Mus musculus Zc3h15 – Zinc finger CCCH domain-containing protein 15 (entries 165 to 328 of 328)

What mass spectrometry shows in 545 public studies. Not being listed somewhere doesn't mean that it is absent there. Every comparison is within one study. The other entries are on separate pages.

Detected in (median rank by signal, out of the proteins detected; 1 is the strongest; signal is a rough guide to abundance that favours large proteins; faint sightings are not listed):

  macrophages — no. 2300 of 5500 (2 studies, 2100 to 2400)
  mini-oocytes — no. 2400 of 6000 (1 study)
  forebrain excitatory neurons — no. 2100 of 4700 (1 study)
  TtT/GF cells — no. 1400 of 2000 (1 study)
  abscess interface (Mus musculus with Staphylococcus aureus) — no. 1500 of 2200 (1 study)
  thalamus — no. 2900 of 8800 (1 study)
  peritoneal macrophages — no. 2600 of 6800 (1 study)
  T-cell blasts — no. 2000 of 4100 (1 study)
  striatum — no. 2800 of 7800 (3 studies, 2300 to 3200)
  bone marrow neutrophils — no. 2000 of 4000 (3 studies, 1900 to 2300)
  forebrain — no. 2800 of 7600 (1 study)
  Hoxb8-derived macrophages — no. 2300 of 5100 (2 studies, 1900 to 2700)
  prefrontal cortex — no. 2400 of 5600 (4 studies, 2400 to 3000)
  retina — no. 2500 of 5800 (7 studies, 1000 to 3700)
  colon (Mus musculus with Citrobacter rodentium) — no. 2300 of 4700 (1 study)
  hippocampal neurons — no. 2800 of 7300 (2 studies, 2700 to 2900)
  cortical cultures — no. 1700 of 2700 (2 studies, 520 to 2900)
  oocytes — no. 2000 of 3800 (4 studies, 980 to 2500)
  microglia — no. 2600 of 6100 (8 studies, middle half 2100 to 3300)
  bone marrow — no. 2900 of 7600 (2 studies, 2500 to 3300)
  stomach — no. 2900 of 7700 (3 studies, 2800 to 2900)
  morula — no. 2200 of 4300 (2 studies)
  brain — no. 2600 of 6000 (26 studies, middle half 2200 to 3600)
  gastrocnemius muscle — no. 2300 of 4700 (2 studies, 2300 to 2400)
  bone marrow-derived dendritic cells — no. 1900 of 3200 (1 study)
  epididymal white adipose tissue — no. 2700 of 6200 (3 studies, 2600 to 5000)
  cerebral cortex — no. 2600 of 5600 (10 studies, middle half 2300 to 2900)
  dorsal root ganglion — no. 3100 of 7900 (3 studies, 1900 to 3500)
  glomerulus — no. 2500 of 5100 (4 studies, 1900 to 3100)
  bone marrow monocytes — no. 2200 of 4100 (1 study)
  8-cell embryo — no. 2200 of 3900 (2 studies, 1600 to 2800)
  skeletal muscle — no. 2200 of 3800 (8 studies, middle half 2000 to 2400)
  left atrium — no. 2600 of 5500 (1 study)
  small intestine — no. 2700 of 6000 (2 studies, 2000 to 3500)
  Hoxb8-derived neutrophils — no. 2200 of 3900 (1 study)
  cortical GFP-negative cells — no. 2400 of 4700 (1 study)
  sciatic nerve — no. 2900 of 6700 (4 studies, 1800 to 3700)
  kidney — no. 2800 of 6000 (15 studies, middle half 2500 to 3600)
  calvarial osteoblasts — no. 2500 of 4800 (1 study)
  kidney medullary cells — no. 2300 of 4200 (1 study)
  muscle-tendon junction — no. 2100 of 3400 (1 study)
  peripheral nerve — no. 2000 of 2900 (1 study)
  cecum — no. 2400 of 4200 (1 study)
  right atrium — no. 2700 of 5500 (1 study)
  lung — no. 2900 of 6300 (13 studies, middle half 1700 to 3500)
  full-grown oocytes — no. 2100 of 3400 (1 study)
  lung tumor — no. 2600 of 5000 (2 studies, 1900 to 3300)
  thoracic aorta — no. 3400 of 7900 (1 study)
  hippocampus — no. 2800 of 5300 (13 studies, middle half 2100 to 3600)
  cerebellum — no. 3100 of 6600 (3 studies, 2300 to 3400)
  soleus muscle — no. 2700 of 4900 (4 studies, 1600 to 3100)
  intestinal epithelial cells — no. 3300 of 7300 (1 study)
  heart — no. 2600 of 4700 (16 studies, middle half 1800 to 3300)
  small intestine epithelium — no. 2700 of 4900 (1 study)
  late 2-cell embryo — no. 2900 of 5200 (2 studies)
  Y1 cells — no. 2300 of 3400 (1 study)
  subcutaneous white adipose tissue — no. 3400 of 7100 (2 studies, 3300 to 3400)
  cultured hippocampal neurons — no. 2700 of 4400 (1 study)
  nucleus pulposus — no. 2600 of 4300 (1 study)
  cortico-hippocampal neurons — no. 2500 of 3800 (1 study)
  alveolar macrophages — no. 2600 of 4000 (1 study)
  visceral adipose tissue — no. 3200 of 6400 (2 studies, 2700 to 3800)
  brown adipose tissue — no. 3200 of 6000 (4 studies, 2300 to 3500)
  spinal cord macrophages — no. 3800 of 8400 (1 study)
  astrocytes — no. 3400 of 6800 (2 studies, 2500 to 4300)
  neural retina — no. 3300 of 6200 (2 studies, 2300 to 4200)
  preosteoclasts — no. 3100 of 5600 (1 study)
  primary neurons — no. 4000 of 9200 (1 study)
  hippocampal CA pyramidal cell layer — no. 2600 of 3800 (1 study)
  GT1-7 cells — no. 2600 of 3700 (1 study)
  peritoneal exudate cells — no. 2900 of 4700 (1 study)
  left ventricle — no. 3000 of 4900 (2 studies, 2700 to 3300)
  reprogrammed hepatocytes — no. 2600 of 3800 (1 study)
  MIN6 cells — no. 3900 of 8300 (1 study)
  kidney tubules — no. 3400 of 6100 (2 studies, 3300 to 3500)
  right ventricle — no. 3200 of 5000 (2 studies, 3100 to 3200)
  gonadal adipose tissue — no. 3600 of 6400 (1 study)
  subcutaneous adipose tissue — no. 4300 of 8700 (1 study)
  calvaria — no. 3100 of 4600 (1 study)
  kidney glomerulus — no. 4400 of 8800 (1 study)
  peritoneal mast cells — no. 3200 of 4700 (1 study)
  late 1-cell embryo — no. 3400 of 5200 (2 studies, 3300 to 3600)
  brain endothelial cells — no. 3900 of 6400 (2 studies, 3800 to 4100)
  hypothalamus — no. 4100 of 6700 (4 studies, 3600 to 4900)
  adipose tissue — no. 4100 of 6500 (1 study)
  splenic red pulp macrophages — no. 4200 of 6400 (1 study)
  mammary xenograft tumor (Homo sapiens with Mus musculus) — no. 5500 of 8300 (1 study)

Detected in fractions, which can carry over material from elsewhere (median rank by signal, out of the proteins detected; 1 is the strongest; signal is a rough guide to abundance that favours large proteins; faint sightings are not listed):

  J774 macrophages, light membranes — no. 330 of 3100 (1 study)
  embryonic fibroblasts, chromatin gradient fraction 4 — no. 330 of 1900 (1 study)
  frontal cortex, synaptosomes — no. 690 of 3000 (1 study)
  liver, post-nuclear supernatant — no. 890 of 3800 (1 study)
  iKras PDAC cells, RNA-bound proteins (OOPS interface) — no. 740 of 2600 (1 study)
  embryonic stem cells, nucleus — no. 1100 of 5400 (2 studies, 970 to 1200)
  C2C12 cells, cytoplasm — no. 1300 of 6900 (1 study)
  heart left ventricle, soluble fraction — no. 1000 of 3800 (1 study)
  hepatic stellate cells, cytosol — no. 910 of 3100 (1 study)
  MH-S cells, extracellular vesicles — no. 1100 of 4300 (1 study)
  liver, nuclear extract — no. 1400 of 6500 (1 study)
  small intestinal epithelial cells, cytosol — no. 1500 of 4900 (1 study)
  bone marrow, cytoplasm — no. 1800 of 7300 (1 study)
  kidney, nuclear extract — no. 1800 of 7200 (1 study)
  pluripotent stem cells, chromatin — no. 1700 of 5600 (1 study)
  liver, cytoplasm — no. 1800 of 6600 (1 study)
  brain microvessels, microvascular fragments — no. 2600 of 9100 (1 study)

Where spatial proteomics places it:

  60s ribosomal subunit — E14TG2a cells
  60S ribosome — E14TG2a cells

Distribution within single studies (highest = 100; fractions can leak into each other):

  liver 100, kidney 63, brain 44
  blastocyst 100, morula 79, 8-cell embryo 54, late 2-cell embryo 49, down to MII oocytes 35
  BV-2 cells 100, microglia 49, cultured microglia 47
  liver 100, kidney 71, brain 55
  liver 100, small intestine 96, large intestine 84, skeletal muscle 76, down to lung 39
  sciatic nerve 100, paw skin 90, dorsal root ganglion 69, dorsal spinal cord 21
  fractions of neural stem cells: cytosol 100, whole 63, nucleus 33

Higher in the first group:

  LPS + IL-4 stimulation vs naive — primary B cells from mouse lymph nodes, activated in culture — 2.4-fold (n=3)
  activated vs naive — primary B cells from mouse lymph nodes — 2-fold (n=3)
  LPS and IL-4 (24 h) vs naive — CD19+ B cells sorted from lymph nodes of adult C57BL/6 mice — 2.2-fold (n=3)
  anti-CD40 + IL-4 (40 h) vs naive — B cells purified from lymph nodes of adult C57BL/6 mice — 1.5-fold (n=3)
  anti-IgM (40 h) vs naive — B cells purified from lymph nodes of adult C57BL/6 mice — 1.8-fold (n=3)
  anti-IgM + anti-CD40 (40 h) vs naive — B cells purified from lymph nodes of adult C57BL/6 mice — 2-fold (n=3)
  anti-IgM + anti-CD40 + IL-4 (40 h) vs naive — B cells purified from lymph nodes of adult C57BL/6 mice — 1.9-fold (n=3)
  anti-IgM + IL-4 (40 h) vs naive — B cells purified from lymph nodes of adult C57BL/6 mice — 1.7-fold (n=3)
  CD3/CD28 stimulation for 48 h vs not stimulated, Foxk1 knockout — CD8+ T cells from wild-type mice — 1.8-fold (n=4)
  DSS colitis day 80 vs healthy — decellularized extracellular matrix of colon from mice — 2.5-fold (n=5)
  RAPIDASH eluate vs sucrose cushion pellet — ribosome-associated proteins enriched by RAPIDASH from mouse E14 embryonic stem cells vs ribosome-containing sucrose cushion pellet from mouse E14 embryonic stem cells — 1.7-fold (n=3)
  heterozygous Chchd10 mutant knock-in vs wild type — heart tissue of mice — 1.5-fold (n=4)
  wild-type Citrobacter rodentium infection vs uninfected — intestinal epithelial cells isolated from the colon of mice — 1.4-fold (n=2)
  DEN-induced tumor vs saline-treated liver — mitochondria isolated from liver of adult C3H/HeJ mice — 1.9-fold (n=8)
  DEN-induced tumor vs nontumor tissue of DEN-treated mice — mitochondria isolated from liver of adult C3H/HeJ mice — 2-fold (n=9)
  low arginine vs normal arginine medium, both with DMSO — mouse MBEC4 brain microvascular endothelial cells — 1.7-fold (n=3)
  low arginine vs normal arginine medium, both with GCN2iB — mouse MBEC4 brain microvascular endothelial cells — 1.6-fold (n=3)
  4F mini-oocytes (day 21) vs in vivo fully grown oocytes — oocyte-like cells (mini-oocytes) induced in culture from mouse embryonic stem cells vs fully grown oocytes collected from ovaries of mice — 3.4-fold (n=3)
  8F mini-oocytes (day 21) vs in vivo fully grown oocytes — oocyte-like cells (mini-oocytes) induced in culture from mouse embryonic stem cells vs fully grown oocytes collected from ovaries of mice — 1.9-fold (n=3)
  24 h activation with anti-CD3/CD28 vs resting, young mice — naive CD4+ T cells purified from spleens of mice — 2-fold (n=3)

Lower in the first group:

  trametinib plus nintedanib (7 days) vs untreated — secreted proteins in concentrated culture supernatant of mouse 9091 pancreatic cancer cells — 1.5-fold (n=3)
  4 weeks vs 1 week of age — brain of C57BL/6J mice — 1.8-fold (n=9)
  germ-free vs conventional microbiota — cecum of adult female C57BL/6J mice — 3.5-fold (n=7)
  NMDA-induced chemical LTD vs untreated — primary cortical neurons cultured from E16.5 C57BL/6 mouse embryos — 1.6-fold (n=4)
  CYLD-deficient vs wild-type, day 3 of reprogramming — mouse embryonic fibroblasts and early iPSC colonies during reprogramming with Yamanaka factors — 1.5-fold (n=3)
  CYLD-deficient vs wild-type, day 4 of reprogramming — mouse embryonic fibroblasts and early iPSC colonies during reprogramming with Yamanaka factors — 1.9-fold (n=3)
  COX10 knockout vs wild type — gastrocnemius muscle of adult male mice — 2-fold (n=3)
  day 4 neutrophils vs day 0 progenitors, control cells — neutrophils differentiated from mouse Hoxb8 cells for 4 days vs mouse Hoxb8 cell-derived progenitors, before differentiation — 2-fold (n=3)
  differentiated (Wnt inhibition, IWP-2) vs crypt-like (Wnt stimulation, CHIR99021) — mini-gut organoids grown in Matrigel from mouse Lgr5+ intestinal stem cells — 1.5-fold (n=3)
  30% caloric restriction vs ad libitum feeding, both with vehicle — kidney of adult male C57Bl6 mice — quantified only in ad libitum (n=5)
  postnatal day 30 vs postnatal day 1, wild type — whole lenses of postnatal day 30 C57BL/6J mice vs whole lenses of postnatal day 1 C57BL/6J mice — 1.5-fold (n=3)
  postnatal day 15 vs day 10 — oocytes isolated from mouse ovaries — 1.6-fold (n=6)
  24 h 2D culture of primary hepatocytes vs whole liver — primary hepatocytes isolated from liver of adult male C57BL/6NTac mice and 2D-cultured vs liver of adult male C57BL/6NTac mice — 3.5-fold (n=8)
  zygotene vs leptotene spermatocytes — sorted male germ cells from mouse testis — 1.8-fold (n=3)

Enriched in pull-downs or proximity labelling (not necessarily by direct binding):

  APEX2-CCNF biotinylation with biotin-phenol vs without biotin-phenol — streptavidin pull-downs from mouse N2a cells stably expressing myc-APEX2-CCNF — quantified only in with biotin-phenol (n=3)

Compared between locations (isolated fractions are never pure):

  GFP-positive interneurons vs GFP-negative cells, both sham — Mus musculus — 1.6-fold higher (n=6)
  dorsal spinal cord vs dorsal root ganglia — Mus musculus — 3.2-fold lower (n=6)
  kidney vs brain — Mus musculus — 1.4-fold higher (n=2)
  kidney vs liver, ZT7 — Mus musculus nuclear extract — 1.8-fold lower (n=3)
  liver vs brain — Mus musculus — 2.3-fold higher (n=2)
  liver vs brain — Mus musculus — 1.8-fold higher (n=2)
  lung vs liver, ZT7 — Mus musculus nuclear extract — 3.6-fold lower (n=3)
  nucleus vs whole cell input — mouse neural stem cells — 1.9-fold lower (n=4)
  nucleus vs cytosol — mouse neural stem cells — 3.1-fold lower (n=4)
  outer nuclear layer vs photoreceptor segments, in control mice — Mus musculus — 1.5-fold lower (n=6)
  right atrium vs right ventricle — heart tissue of mice — 1.7-fold higher (n=3)
  TIS vs parental cell lysate — Mus musculus T-cell blasts — 7.1-fold lower (n=3)
  exosomes vs parental cell lysate — Mus musculus T-cell blasts — 16-fold lower (n=3)
  TIS vs parental cell lysate — Mus musculus T-cell blasts — 90-fold lower (n=3)
  exosomes vs parental cell lysate — Mus musculus T-cell blasts — 11-fold lower (n=3)

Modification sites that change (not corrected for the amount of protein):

  S12 phosphorylation (Q3TIV5): high KCl (56 mM, 5 min) vs low KCl (5.6 mM, 5 min) — cultured hippocampal neurons from mouse embryos (DIV21) — 1.9-fold higher (n=4)